## Proteins co-purifying with HA-GABARAPL1 after NPM1 knockdown in human HEK cells

HEK cells expressing HA-tagged GABARAPL1, a member of the ATG8 family that decorates autophagosome membranes and recruits autophagy cargo and adaptors, were treated with siRNA against NPM1 or a control siRNA. NPM1 (nucleophosmin) is an abundant nucleolar scaffold involved in ribosome biogenesis and stress responses, and it binds GABARAP-family proteins. Before lysis the cells received bafilomycin A1, a V-ATPase inhibitor that blocks lysosomal degradation and so lets autophagosomes build up. GABARAPL1 and its partners were then pulled down on anti-HA beads.

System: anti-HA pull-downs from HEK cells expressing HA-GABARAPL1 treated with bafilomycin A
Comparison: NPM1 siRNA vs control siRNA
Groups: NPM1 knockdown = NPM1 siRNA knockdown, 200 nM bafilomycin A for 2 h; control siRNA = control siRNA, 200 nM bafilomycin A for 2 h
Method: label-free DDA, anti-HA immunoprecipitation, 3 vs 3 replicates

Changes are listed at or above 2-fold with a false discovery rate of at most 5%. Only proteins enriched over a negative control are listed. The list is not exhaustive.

Of 1779 proteins tested, 5 were higher and 152 lower in “NPM1 knockdown” than in “control siRNA”.

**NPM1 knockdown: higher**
CAMK2G (Calcium/calmodulin-dependent protein kinase type II subunit gamma): 2.7x; TSG101 (Tumor susceptibility gene 101 protein): 2.2x; EIF3F (Eukaryotic translation initiation factor 3 subunit F): 2.1x; EIF3E (Eukaryotic translation initiation factor 3 subunit E): 2.1x; MYH9 (Myosin-9): 2x.

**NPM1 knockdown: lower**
FKBP3 (Peptidyl-prolyl cis-trans isomerase FKBP3): 25x; CCDC124 (Coiled-coil domain-containing protein 124): 15x; RBM28 (RNA-binding protein 28): 13x; RRP1B (Ribosomal RNA processing protein 1 homolog B): 9.1x; FTSJ3 (pre-rRNA 2'-O-ribose RNA methyltransferase FTSJ3): 9.1x; NPM1 (Nucleophosmin): 8.7x; GTPBP4 (GTP-binding protein 4): 7.9x; RPL23A (Large ribosomal subunit protein uL23): 7.6x; RPL14 (Large ribosomal subunit protein eL14): 7.4x; PPAN (Suppressor of SWI4 1 homolog): 7.1x; RPL27A (Large ribosomal subunit protein uL15): 6.9x; KRR1 (KRR1 small subunit processome component homolog): 6.7x; RPL36 (Large ribosomal subunit protein eL36): 6.7x; RPL32 (Large ribosomal subunit protein eL32): 6.1x; RPL8 (Large ribosomal subunit protein uL2): 6.1x; DDX24 (ATP-dependent RNA helicase DDX24): 5.9x; CHTOP (Chromatin target of PRMT1 protein): 5.7x; RPL6 (Large ribosomal subunit protein eL6): 5.2x; RPL18 (Large ribosomal subunit protein eL18): 5.1x; RPS8 (Small ribosomal subunit protein eS8): 5.1x; DDX31 (ATP-dependent DNA helicase DDX31): 5.1x; RPL7A (Large ribosomal subunit protein eL8): 5x; NOM1 (Nucleolar MIF4G domain-containing protein 1): 4.8x; LYAR (Cell growth-regulating nucleolar protein): 4.7x; DDX21 (Nucleolar RNA helicase 2): 4.6x; RPS24 (Small ribosomal subunit protein eS24): 4.4x; RPL13 (Large ribosomal subunit protein eL13): 4.3x.
RRP12 (RRP12-like protein): 4.3x; MDC1 (Mediator of DNA damage checkpoint protein 1): 4.3x; NUSAP1 (Nucleolar and spindle-associated protein 1): 4.3x; UBTF (Nucleolar transcription factor 1): 4.3x; RPL35 (Large ribosomal subunit protein uL29): 4.2x; RPL18A (Large ribosomal subunit protein eL20): 4.1x; CENPV (Centromere protein V): 4.1x; RPL37A (Large ribosomal subunit protein eL43): 4x; IGF2BP3 (Insulin-like growth factor 2 mRNA-binding protein 3): 4x; NOC3L (Nucleolar complex protein 3 homolog): 3.9x; POP1 (Ribonucleases P/MRP protein subunit POP1): 3.9x; RPL4 (Large ribosomal subunit protein uL4): 3.9x; RPL29 (Large ribosomal subunit protein eL29): 3.9x; BUD23 (18S rRNA (guanine-N(7))-methyltransferase): 3.8x; CKAP2 (Cytoskeleton-associated protein 2): 3.8x; NSD2 (Histone-lysine N-methyltransferase NSD2): 3.7x; NOP16 (Nucleolar protein 16): 3.7x; XRN2 (5'-3' exoribonuclease 2): 3.5x; RPS6 (Small ribosomal subunit protein eS6): 3.5x; RPL34 (Large ribosomal subunit protein eL34): 3.4x; RSL1D1 (Ribosomal L1 domain-containing protein 1): 3.4x; BRD7 (Bromodomain-containing protein 7): 3.3x; KNOP1 (Lysine-rich nucleolar protein 1): 3.3x; RPS26/RPS26P11 (Small ribosomal subunit protein eS26): 3.3x; NIFK (MKI67 FHA domain-interacting nucleolar phosphoprotein): 3.2x; PWP1 (Periodic tryptophan protein 1 homolog): 3.2x; RPL27 (Large ribosomal subunit protein eL27): 3.2x.
RPL24 (Large ribosomal subunit protein eL24): 3.2x; RPL21 (Large ribosomal subunit protein eL21): 3.1x; NAT10 (RNA cytidine acetyltransferase): 3.1x; DDX50 (ATP-dependent RNA helicase DDX50): 3.1x; NPM3 (Nucleoplasmin-3): 3x; DHX37 (Probable ATP-dependent RNA helicase DHX37): 3x; GPATCH4 (G patch domain-containing protein 4): 3x; DDX18 (ATP-dependent RNA helicase DDX18): 3x; RPL13A (Large ribosomal subunit protein uL13): 2.9x; RPP40 (Ribonuclease P protein subunit p40): 2.9x; PA2G4 (Proliferation-associated protein 2G4): 2.9x; RRP15 (RRP15-like protein): 2.8x; PDCD11 (Protein RRP5 homolog): 2.8x; RBM3 (RNA-binding protein 3): 2.8x; CEBPZ (CCAAT/enhancer-binding protein zeta): 2.8x; MRPS34 (Small ribosomal subunit protein mS34): 2.7x; FBL (rRNA 2'-O-methyltransferase fibrillarin): 2.7x; RPS23 (Small ribosomal subunit protein uS12): 2.7x; RPL31 (Large ribosomal subunit protein eL31): 2.7x; RPL35A (Large ribosomal subunit protein eL33): 2.7x; EIF5B (Eukaryotic translation initiation factor 5B): 2.7x; NSD1 (Histone-lysine N-methyltransferase, H3 lysine-36 specific): 2.7x; EXOSC10 (Exosome complex component 10): 2.6x; BRPF1 (Peregrin): 2.6x; LAS1L (Ribosomal biogenesis protein LAS1L): 2.6x; EXOSC8 (Exosome complex component RRP43): 2.6x; RPP30 (Ribonuclease P protein subunit p30): 2.6x.
POLR1G (DNA-directed RNA polymerase I subunit RPA34): 2.6x; TRMT112 (Multifunctional methyltransferase subunit TRM112-like protein): 2.6x; RPL7 (Large ribosomal subunit protein uL30): 2.6x; CHLSN (Protein cholesin): 2.6x; DHX57 (Putative ATP-dependent RNA helicase DHX57): 2.6x; IGF2BP1 (Insulin-like growth factor 2 mRNA-binding protein 1): 2.6x; ZNF512 (Zinc finger protein 512): 2.6x; RPL15 (Large ribosomal subunit protein eL15): 2.5x; BAZ1B (Tyrosine-protein kinase BAZ1B): 2.5x; DKC1 (H/ACA ribonucleoprotein complex subunit DKC1): 2.5x; ZNF768 (Zinc finger protein 768): 2.5x; BCAS2 (Pre-mRNA-splicing factor SPF27): 2.5x; H2BC9/H2BC15/H2BC4/… (Histone H2B type 1-H): 2.5x; RBM15 (RNA-binding protein 15): 2.5x; DHX29 (ATP-dependent RNA helicase DHX29): 2.4x; H1-4/H1-1 (Histone H1.4): 2.4x; RMI1 (RecQ-mediated genome instability protein 1): 2.4x; ARID2 (AT-rich interactive domain-containing protein 2): 2.4x; RPL10 (Large ribosomal subunit protein uL16): 2.4x; MRPS27 (Small ribosomal subunit protein mS27): 2.3x; RPL3 (Large ribosomal subunit protein uL3): 2.3x; GNL3 (Guanine nucleotide-binding protein-like 3): 2.3x; DDX47 (Probable ATP-dependent RNA helicase DDX47): 2.3x; DYNC2I1 (Cytoplasmic dynein 2 intermediate chain 1): 2.3x; PELP1 (Proline-, glutamic acid- and leucine-rich protein 1): 2.3x; DECR1 (2,4-dienoyl-CoA reductase [(3E)-enoyl-CoA-producing], mitochondrial): 2.3x; WDR18 (WD repeat-containing protein 18): 2.2x.
RPS9 (Small ribosomal subunit protein uS4): 2.2x; RPL12 (Large ribosomal subunit protein uL11): 2.2x; RPS11 (Small ribosomal subunit protein uS17): 2.2x; ABCF2 (ATP-binding cassette sub-family F member 2): 2.2x; ALYREF (THO complex subunit 4): 2.2x; RCN2 (Reticulocalbin-2): 2.2x; SDAD1 (Protein SDA1 homolog): 2.2x; ACAD11 (Acyl-CoA dehydrogenase family member 11): 2.2x; CMSS1 (Protein CMSS1): 2.2x; TOP3A (DNA topoisomerase 3-alpha): 2.2x; RPS14 (Small ribosomal subunit protein uS11): 2.2x; BMS1 (Ribosome biogenesis protein BMS1 homolog): 2.2x; ZNF280C (Zinc finger protein 280C): 2.1x; U2AF2 (Splicing factor U2AF 65 kDa subunit): 2.1x; SERBP1 (SERPINE1 mRNA-binding protein 1): 2.1x; SENP3 (Sentrin-specific protease 3): 2.1x; NKRF (NF-kappa-B-repressing factor): 2.1x; KPNA2 (Importin subunit alpha-1): 2.1x; RBM8A (RNA-binding protein 8A): 2.1x; UTP18 (U3 small nucleolar RNA-associated protein 18 homolog): 2.1x; CLK3 (Dual specificity protein kinase CLK3): 2.1x; KIF22 (Kinesin-like protein KIF22): 2x; SNU13 (NHP2-like protein 1): 2x; RPL9 (Large ribosomal subunit protein uL6): 2x; UPF3B (Regulator of nonsense transcripts 3B): 2x; RBBP6 (E3 ubiquitin-protein ligase RBBP6): 2x; RPL26 (Large ribosomal subunit protein uL24): 2x.

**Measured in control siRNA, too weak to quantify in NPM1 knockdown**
PRDM15 (PR domain zinc finger protein 15): 3/3 replicates; DDX54 (ATP-dependent RNA helicase DDX54): 3/3 replicates; PRPF38A (Pre-mRNA-splicing factor 38A): 3/3 replicates; RBM34 (RNA-binding protein 34): 3/3 replicates; CCDC59 (Thyroid transcription factor 1-associated protein 26): 3/3 replicates; IGF2BP2 (Insulin-like growth factor 2 mRNA-binding protein 2): 3/3 replicates; HP1BP3 (Heterochromatin protein 1-binding protein 3): 3/3 replicates; USP36 (Ubiquitin carboxyl-terminal hydrolase 36): 3/3 replicates; EBNA1BP2 (Probable rRNA-processing protein EBP2): 3/3 replicates; PNO1 (RNA-binding protein PNO1): 3/3 replicates; PAK1IP1 (p21-activated protein kinase-interacting protein 1): 3/3 replicates; NSA2 (Ribosome biogenesis protein NSA2 homolog): 3/3 replicates; DDX27 (Probable ATP-dependent RNA helicase DDX27): 3/3 replicates; THYN1 (Thymocyte nuclear protein 1): 3/3 replicates; ZNF800 (Zinc finger protein 800): 3/3 replicates; TBC1D5 (TBC1 domain family member 5): 3/3 replicates; CDCA5 (Sororin): 3/3 replicates.

Many of the proteins that lose association with GABARAPL1 are nucleolar ribosome-biogenesis factors, such as RRP1B, FTSJ3, GTPBP4, DDX21, PPAN and KRR1, along with many large-subunit ribosomal proteins and NPM1 itself. This suggests that they co-purify with GABARAPL1 through NPM1 or NPM1-containing nucleolar complexes rather than binding it directly. A pull-down reports co-purification and cannot by itself separate direct binding from indirect association, and the few gains, including TSG101 and eIF3 subunits, are modest.